Title: CYS4, Cystathionine beta-synthase, Saccharomyces cerevisiae

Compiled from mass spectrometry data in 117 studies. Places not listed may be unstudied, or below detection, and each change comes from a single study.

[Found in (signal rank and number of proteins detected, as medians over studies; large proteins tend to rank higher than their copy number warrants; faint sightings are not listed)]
  cultured cells; no. 120 of 2800 (97 studies, middle half 81 to 190)
  meiotic cells; no. 190 of 2600 (1 study)
  colonies; no. 240 of 2500 (1 study)
  yeast bread (Triticum aestivum with Saccharomyces cerevisiae); no. 580 of 1400 (1 study)

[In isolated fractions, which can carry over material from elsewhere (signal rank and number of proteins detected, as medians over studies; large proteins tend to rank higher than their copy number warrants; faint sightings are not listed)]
  cultured cells, soluble fraction; no. 66 of 2200 (4 studies, 36 to 140)
  cultured cells, insoluble fraction; no. 140 of 3000 (2 studies, 130 to 140)
  cultured cells, cytosol; no. 160 of 2600 (1 study)
  cultured cells, monosome fraction F1; no. 140 of 1000 (1 study)
  cultured cells, chromatin; no. 330 of 4300 (2 studies, 270 to 400)
  cultured cells, polysome fraction F2 (disomes); no. 160 of 920 (1 study)
  cultured cells, ribosomes; no. 230 of 1900 (1 study)
  cultured cells, polysome fraction F3; no. 160 of 840 (1 study)
  cultured cells, nucleus; no. 330 of 3400 (2 studies, 170 to 490)
  cultured cells, polysome fraction F4; no. 170 of 810 (1 study)
  cultured cells, 12,000 g pellet; no. 400 of 3600 (1 study)
  cultured cells, heavy polysome fraction F5; no. 180 of 680 (1 study)
  cultured cells, 24,000 g pellet; no. 410 of 3400 (1 study)
  cultured cells, vacuoles; no. 260 of 1200 (3 studies, 230 to 490)
  cultured cells, 3,000 g pellet; no. 470 of 3900 (1 study)
  cultured cells, 1,000 g pellet; no. 510 of 3900 (1 study)
  cultured cells, 6,000 g pellet; no. 550 of 4000 (1 study)
  cultured cells, mitochondria; no. 740 of 3300 (2 studies, 600 to 870)
  cultured cells, 78,000 g pellet; no. 790 of 2800 (1 study)

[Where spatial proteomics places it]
  cytosol; yeast cells

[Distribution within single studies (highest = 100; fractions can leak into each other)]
  fractions of cultured cells: whole 100, crude membranes 12, carbonate-washed membranes 6, ER membranes, Rtn1 immunoisolation 4
  fractions of cultured cells: 100 kDa filter retentate 100, 50 kDa filter retentate 56, 30 kDa filter retentate 19
  fractions of cultured cells: cytosol 100, 3,000 g pellet 27, 1,000 g pellet 23, 6,000 g pellet 20, down to 78,000 g pellet 6

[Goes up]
  nitrogen limitation (C/N 50) vs carbon limitation [Saccharomyces cerevisiae chemostat cultures at dilution rate 0.2 per hour]: 1.4-fold (n=2)
  Hsf1 depletion with Msn2/Msn4 deletion vs wild type, at 37 °C for 60 min [Saccharomyces cerevisiae cells]: 1.8-fold (n=3)
  desiccated and rehydrated soluble fraction vs total lysate [clarified lysate of Saccharomyces cerevisiae BY4742 cells from log-phase culture]: 1.8-fold (n=3)

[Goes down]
  tunicamycin (4 h) vs untreated [wild-type Saccharomyces cerevisiae cells grown in SCD medium]: 1.7-fold (n=4)
  37 °C for 60 min vs 25 °C, wild type [Saccharomyces cerevisiae cells]: 1.8-fold (n=3)
  0.45 mM H2O2 (15 min) vs untreated, monosome fraction [sucrose gradient fractions of formaldehyde-crosslinked cytoplasmic extracts from Saccharomyces cerevisiae BY4741 cells]: 1.7-fold (n=4)
  10 mM 3-AT (15 min) vs untreated, monosome fraction [sucrose gradient fractions of formaldehyde-crosslinked cytoplasmic extracts from Saccharomyces cerevisiae BY4741 cells]: 1.9-fold (n=4)
  ethanol vs glucose as carbon source, wild type [Saccharomyces cerevisiae cells]: 1.6-fold (n=4)
  oleate vs glucose as carbon source [whole cells of Saccharomyces cerevisiae strain BY4741]: 2-fold (n=4)

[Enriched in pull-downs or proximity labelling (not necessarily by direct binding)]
  HA-PUB1 mutant N pull-down vs background control pull-down [anti-HA pull-downs from Saccharomyces cerevisiae cell lysates]: 3.7-fold (n=5)
  His-Hsc82 pull-down vs untagged strain pull-down [cobalt-affinity pull-downs from UV-irradiated Saccharomyces cerevisiae W303 cells]: 2.7-fold (n=3)

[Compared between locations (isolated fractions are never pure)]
  pellet vs supernatant fraction, unstressed [high-speed sedimentation fractions of cross-linked lysate of Saccharomyces cerevisiae cells expressing Myc-tagged Tpk3]: 38-fold lower (n=3)
  Elo3-isolated ER membranes vs whole cell lysate [Saccharomyces cerevisiae cells expressing Elo3 bait grown in SCD complete medium]: 6.8-fold lower (n=3)
  Rtn1-isolated ER membranes vs whole cell lysate [Saccharomyces cerevisiae cells expressing Rtn1 bait grown in SCD complete medium]: 7.2-fold lower (n=3)

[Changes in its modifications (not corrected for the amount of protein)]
  S350 phosphorylation (P32582): 8 days of starvation vs exponential growth, both untreated [Saccharomyces cerevisiae cells grown in SD medium]: 5.5-fold higher (n=3)
  S350 phosphorylation (P32582): starvation vs exponential growth [Saccharomyces cerevisiae BY4741 cells]: 1.7-fold higher (n=2)
  S356 phosphorylation (P32582): rapamycin for 1 h vs untreated, in npr1 deletion cells [Saccharomyces cerevisiae cells grown in synthetic dextrose complete medium]: 4.4-fold higher (n=3)
  S424 phosphorylation (P32582): 8 days of starvation vs exponential growth, both untreated [Saccharomyces cerevisiae cells grown in SD medium]: 6.9-fold higher (n=3)
  S424 phosphorylation (P32582): heat shock vs exponential growth, both untreated [Saccharomyces cerevisiae cells grown in SD medium]: 3.1-fold higher (n=3)
  S424 phosphorylation (P32582): starvation vs exponential growth [Saccharomyces cerevisiae BY4741 cells]: 18-fold higher (n=2)
  S452 phosphorylation (P32582): heat shock vs exponential growth, both untreated [Saccharomyces cerevisiae cells grown in SD medium]: 4.3-fold higher (n=3)
  S484 phosphorylation (P32582): heat shock vs exponential growth, both untreated [Saccharomyces cerevisiae cells grown in SD medium]: quantified only in heat shock untreated (n=3)
  S51 phosphorylation (P32582): 8 days of starvation vs exponential growth, both untreated [Saccharomyces cerevisiae cells grown in SD medium]: quantified only in day 8 untreated (n=3)
  S67 phosphorylation (P32582): 8 days of starvation vs exponential growth, both untreated [Saccharomyces cerevisiae cells grown in SD medium]: quantified only in day 8 untreated (n=3)
  T128 phosphorylation (P32582): 8 days of starvation vs exponential growth, both untreated [Saccharomyces cerevisiae cells grown in SD medium]: quantified only in day 8 untreated (n=3)
  T128 phosphorylation (P32582): heat shock vs exponential growth, both untreated [Saccharomyces cerevisiae cells grown in SD medium]: quantified only in heat shock untreated (n=3)